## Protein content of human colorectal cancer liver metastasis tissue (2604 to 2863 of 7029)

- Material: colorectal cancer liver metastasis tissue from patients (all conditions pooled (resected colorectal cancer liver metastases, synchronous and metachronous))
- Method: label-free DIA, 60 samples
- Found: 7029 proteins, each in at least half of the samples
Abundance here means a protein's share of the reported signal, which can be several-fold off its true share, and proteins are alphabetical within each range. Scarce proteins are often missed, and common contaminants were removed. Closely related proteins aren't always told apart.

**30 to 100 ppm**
Gene name	Protein name
ABHD16A	Phosphatidylserine lipase ABHD16A
ACOX2	Peroxisomal acyl-coenzyme A oxidase 2
ACP5	Tartrate-resistant acid phosphatase type 5
ACSF3	Malonate--CoA ligase ACSF3, mitochondrial
ADO	2-aminoethanethiol dioxygenase
AIFM2	Ferroptosis suppressor protein 1
AKR1B10/AKR1B15	Aldo-keto reductase family 1 member B10
AKR1D1	Aldo-keto reductase family 1 member D1
ALCAM	CD166 antigen
ALDH1A2	Retinal dehydrogenase 2
ALG1	Chitobiosyldiphosphodolichol beta-mannosyltransferase
ALG2	Alpha-1,3/1,6-mannosyltransferase ALG2
AMDHD2	N-acetylglucosamine-6-phosphate deacetylase
AMPD3	AMP deaminase 3
AMT	Aminomethyltransferase, mitochondrial
ANG	Angiogenin
AP1M2	AP-1 complex subunit mu-2
AQR	RNA helicase aquarius
ARFGEF2/ARFGEF1	Brefeldin A-inhibited guanine nucleotide-exchange protein 2
ARHGAP18	Rho GTPase-activating protein 18
ARHGAP4	Rho GTPase-activating protein 4
ARMC1	Armadillo repeat-containing protein 1
ARMCX3	Armadillo repeat-containing X-linked protein 3
ATG7	Ubiquitin-like modifier-activating enzyme ATG7
ATP2B2	Plasma membrane calcium-transporting ATPase 2
B4GALT1	Beta-1,4-galactosyltransferase 1
BIN1	Myc box-dependent-interacting protein 1
BLM	RecQ-like DNA helicase BLM
BTF3	Transcription factor BTF3
CCDC50	Coiled-coil domain-containing protein 50
CCDC6	Coiled-coil domain-containing protein 6
CDC5L	Cell division cycle 5-like protein
CHID1	Chitinase domain-containing protein 1
CHMP2B	Charged multivesicular body protein 2b
CIAO1	Probable cytosolic iron-sulfur protein assembly protein CIAO1
CKAP5	Cytoskeleton-associated protein 5
CLEC11A	C-type lectin domain family 11 member A
CLPTM1	Putative lipid scramblase CLPTM1
CNRIP1	CB1 cannabinoid receptor-interacting protein 1
COQ9	Ubiquinone biosynthesis protein COQ9, mitochondrial
COX17	Cytochrome c oxidase copper chaperone
COX7A2L	Cytochrome c oxidase subunit 7A2-like, mitochondrial
CPSF1	Cleavage and polyadenylation specificity factor subunit 1
CREG1	Protein CREG1
CRP	C-reactive protein
CRYAB	Alpha-crystallin B chain
CTBP1	C-terminal-binding protein 1
CTNNBL1	Beta-catenin-like protein 1
CUL4B	Cullin-4B
CUL5	Cullin-5
CXADR	Coxsackievirus and adenovirus receptor
DCPS	m7GpppX diphosphatase
DGAT1	Diacylglycerol O-acyltransferase 1
DHX30	ATP-dependent RNA helicase DHX30
DIABLO	Diablo IAP-binding mitochondrial protein
DMGDH	Dimethylglycine dehydrogenase, mitochondrial
DNAJB2/DNAJB6/DNAJB8	DnaJ homolog subfamily B member 2
DNAJC19	Mitochondrial import inner membrane translocase subunit TIM14
DNAJC8	DnaJ homolog subfamily C member 8
DNM3	Dynamin-3
DPYD	Dihydropyrimidine dehydrogenase [NADP(+)]
DPYS	Dihydropyrimidinase
DRG2	Developmentally-regulated GTP-binding protein 2
DTD2	D-aminoacyl-tRNA deacylase 2
ECPAS	Proteasome adapter and scaffold protein ECM29
EMG1	Ribosomal RNA small subunit methyltransferase NEP1
EPB41	Protein 4.1
EXOSC2	Exosome complex component RRP4
FABP4	Fatty acid-binding protein, adipocyte
FCGRT	IgG receptor FcRn large subunit p51
FCSK	L-fucose kinase
FMNL1	Formin-like protein 1
FNTA	Protein farnesyltransferase/geranylgeranyltransferase type-1 subunit alpha
GAPVD1	GTPase-activating protein and VPS9 domain-containing protein 1
GIPC1	PDZ domain-containing protein GIPC1
GLYR1	Cytokine-like nuclear factor N-PAC
GOLGB1	Golgin subfamily B member 1
GOLPH3	Golgi phosphoprotein 3
GPC4	Glypican-4
GRSF1	G-rich sequence factor 1
GTPBP4	GTP-binding protein 4
GUK1	Guanylate kinase
HARS2	Histidine--tRNA ligase, mitochondrial
HCCS	Holocytochrome c-type synthase
HCK	Tyrosine-protein kinase HCK
HDAC2	Histone deacetylase 2
HDHD2	Haloacid dehalogenase-like hydrolase domain-containing protein 2
HERC4	Probable E3 ubiquitin-protein ligase HERC4
HGD	Homogentisate 1,2-dioxygenase
HMGCS1	Hydroxymethylglutaryl-CoA synthase, cytoplasmic
HMGN4/HMGN2	High mobility group nucleosome-binding domain-containing protein 4
HVCN1	Voltage-gated hydrogen channel 1
IFI30	Gamma-interferon-inducible lysosomal thiol reductase
IFI35	Interferon-induced 35 kDa protein
IGHV2-70/IGHV2-70D	Immunoglobulin heavy variable 2-70
IGLV2-8/IGLV2-11	Immunoglobulin lambda variable 2-8
IL16	Pro-interleukin-16
ITGB5	Integrin beta-5
IWS1	Protein IWS1 homolog
JPT1	Jupiter microtubule associated homolog 1
KIF13B	Kinesin-like protein KIF13B
L2HGDH	L-2-hydroxyglutarate dehydrogenase, mitochondrial
LAMA5	Laminin subunit alpha-5
LAMB2	Laminin subunit beta-2
LAMC2	Laminin subunit gamma-2
LARS2	Leucine--tRNA ligase, mitochondrial
LNPEP	Leucyl-cystinyl aminopeptidase
LPA	Apolipoprotein(a)
LSM12	Protein LSM12
LSM6	U6 snRNA-associated Sm-like protein LSm6
LYAR	Cell growth-regulating nucleolar protein
LZIC	Protein LZIC
MAN2B1	Lysosomal alpha-mannosidase
MAP2K1	Dual specificity mitogen-activated protein kinase kinase 1
MAP7	Ensconsin
MCM6	DNA replication licensing factor MCM6
MCM7	DNA replication licensing factor MCM7
ME1	NADP-dependent malic enzyme
METAP2	Methionine aminopeptidase 2
MIEN1	Migration and invasion enhancer 1
MIPEP	Mitochondrial intermediate peptidase
MIX23	Protein MIX23
MLYCD	Malonyl-CoA decarboxylase, mitochondrial
MMP14	Matrix metalloproteinase-14
MRM3	rRNA methyltransferase 3, mitochondrial
MRPL10	Large ribosomal subunit protein uL10m
MRPL18	Large ribosomal subunit protein uL18m
MRPL2	Large ribosomal subunit protein uL2m
MRPL3	Large ribosomal subunit protein uL3m
MRPL4	Large ribosomal subunit protein uL4m
MRPL40	Large ribosomal subunit protein mL40
MRPL46	Large ribosomal subunit protein mL46
MRPS17	Small ribosomal subunit protein uS17m
MRPS18A	Large ribosomal subunit protein mL66
MRPS18B	Small ribosomal subunit protein mS40
MRPS35	Small ribosomal subunit protein mS35
MSH6	DNA mismatch repair protein Msh6
MT-ND4	NADH-ubiquinone oxidoreductase chain 4
MTFP1	Mitochondrial fission process protein 1
MTREX	Exosome RNA helicase MTR4
MYLK4/MYLK2/MYLK3	Myosin light chain kinase family member 4
NAGLU	Alpha-N-acetylglucosaminidase
NAPG	Gamma-soluble NSF attachment protein
NCK1	SH2/SH3 adapter protein NCK1
NCKAP1L	Nck-associated protein 1-like
NEK7	Serine/threonine-protein kinase Nek7
NFKB1	Nuclear factor NF-kappa-B p105 subunit
NFS1	Cysteine desulfurase
NHLRC2	NHL repeat-containing protein 2
NMI	N-myc-interactor
NPTN	Neuroplastin
NRM	Nurim
NUBP2	Cytosolic Fe-S cluster assembly factor NUBP2
NUDT19	Acyl-coenzyme A diphosphatase NUDT19
NUP35	Nucleoporin NUP35
NUP37	Nucleoporin Nup37
NUP62	Nuclear pore glycoprotein p62
NUP85	Nuclear pore complex protein Nup85
NUP88	Nuclear pore complex protein Nup88
OLFML1	Olfactomedin-like protein 1
ORMDL3	ORM1-like protein 3
OXA1L	Mitochondrial inner membrane protein OXA1L
OXCT2/OXCT1	Succinyl-CoA:3-ketoacid coenzyme A transferase 2, mitochondrial
P0DOX5	Immunoglobulin gamma-1 heavy chain
PADI2	Protein-arginine deiminase type-2
PAM16	Mitochondrial import inner membrane translocase subunit TIM16
PAPSS1	Bifunctional 3'-phosphoadenosine 5'-phosphosulfate synthase 1
PARVG	Gamma-parvin
PCNP	PEST proteolytic signal-containing nuclear protein
PES1	Pescadillo homolog
PEX10	Peroxisome biogenesis factor 10
PGGT1B	Geranylgeranyl transferase type-1 subunit beta
PIK3C3	Phosphatidylinositol 3-kinase catalytic subunit type 3
PLCG1	1-phosphatidylinositol 4,5-bisphosphate phosphodiesterase gamma-1
PLCH1	1-phosphatidylinositol 4,5-bisphosphate phosphodiesterase eta-1
PNKD	Probable thioesterase PNKD
PPIL3	Peptidyl-prolyl cis-trans isomerase-like 3
PPME1	Protein phosphatase methylesterase 1
PPP1R8	Nuclear inhibitor of protein phosphatase 1
PPP6C	Serine/threonine-protein phosphatase 6 catalytic subunit
PPP6R3	Serine/threonine-protein phosphatase 6 regulatory subunit 3
PRAF2	PRA1 family protein 2
PRKRA	Interferon-inducible double-stranded RNA-dependent protein kinase activator A
PRPS1	Ribose-phosphate pyrophosphokinase 1
PRRC1	Protein PRRC1
PTDSS1	Phosphatidylserine synthase 1
PTGR2	Prostaglandin reductase 2
PTGR3	Prostaglandin reductase 3
PTRH2	Peptidyl-tRNA hydrolase 2, mitochondrial
PUDP	Pseudouridine-5'-phosphatase
QKI	KH domain-containing RNA-binding protein QKI
RAB31	Ras-related protein Rab-31
RAB3D	Ras-related protein Rab-3D
RAB3GAP2	Rab3 GTPase-activating protein non-catalytic subunit
RAP1A	Ras-related protein Rap-1A
RBFOX2	RNA binding protein fox-1 homolog 2
RDH13	Retinol dehydrogenase 13
RDH14	Retinol dehydrogenase 14
RENBP	N-acylglucosamine 2-epimerase
RETN	Resistin
RETREG3	Reticulophagy regulator 3
RIC8A/RIC8B	Chaperone Ric-8A
RPA3	Replication protein A 14 kDa subunit
RPE	Ribulose-phosphate 3-epimerase
RPIA	Ribose-5-phosphate isomerase
RPS29	Small ribosomal subunit protein uS14
RPS6KA1	Ribosomal protein S6 kinase alpha-1
RRP12	RRP12-like protein
SART1	U4/U6.U5 tri-snRNP-associated protein 1
SCRN2	Secernin-2
SDSL	Serine dehydratase-like
SEC16A	Protein transport protein Sec16A
SEH1L	Nucleoporin SEH1
SEPTIN6	Septin-6
SFXN2	Sideroflexin-2
SHFL	Shiftless antiviral inhibitor of ribosomal frameshifting protein
SLC16A1	Monocarboxylate transporter 1
SLC25A15	Mitochondrial ornithine transporter 1
SLC29A1	Equilibrative nucleoside transporter 1
SLC44A2	Choline transporter-like protein 2
SMARCB1	SWI/SNF-related matrix-associated actin-dependent regulator of chromatin subfamily B member 1
SMARCD2	SWI/SNF-related matrix-associated actin-dependent regulator of chromatin subfamily D member 2
SMARCE1	SWI/SNF-related matrix-associated actin-dependent regulator of chromatin subfamily E member 1
SON	Protein SON
SORL1	Sortilin-related receptor
SP100/SP140L	Nuclear autoantigen Sp-100
SSH3	Protein phosphatase Slingshot homolog 3
STAB1	Stabilin-1
STAT5B	Signal transducer and activator of transcription 5B
STAT6	Signal transducer and activator of transcription 6
STEAP3	Metalloreductase STEAP3
STK26	Serine/threonine-protein kinase 26
STRBP	Spermatid perinuclear RNA-binding protein
SURF1	Surfeit locus protein 1
TBL3	Transducin beta-like protein 3
TIMM13	Mitochondrial import inner membrane translocase subunit Tim13
TM7SF2	Delta(14)-sterol reductase TM7SF2
TMEM126A	Transmembrane protein 126A
TMEM65	Transmembrane protein 65
TMX2	Thioredoxin-related transmembrane protein 2
TNPO2	Transportin-2
TNPO3	Transportin-3
TRIP10	Cdc42-interacting protein 4
TSG101	Tumor susceptibility gene 101 protein
TSNAX	Translin-associated protein X
TSPAN6	Tetraspanin-6
TUBG2/TUBG1	Tubulin gamma-2 chain
UBA5	Ubiquitin-like modifier-activating enzyme 5
UBE3C	Ubiquitin-protein ligase E3C
UBLCP1	Ubiquitin-like domain-containing CTD phosphatase 1
URM1	Ubiquitin-related modifier 1
UTRN	Utrophin
VKORC1L1	Vitamin K epoxide reductase complex subunit 1-like protein 1
VPS16	Vacuolar protein sorting-associated protein 16 homolog
VPS33A	Vacuolar protein sorting-associated protein 33A
VPS36	Vacuolar protein-sorting-associated protein 36
WASHC4	WASH complex subunit 4
YAP1	Transcriptional coactivator YAP1
ZC3H11B/ZC3H11A	Zinc finger CCCH domain-containing protein 11B
ZFR	Zinc finger RNA-binding protein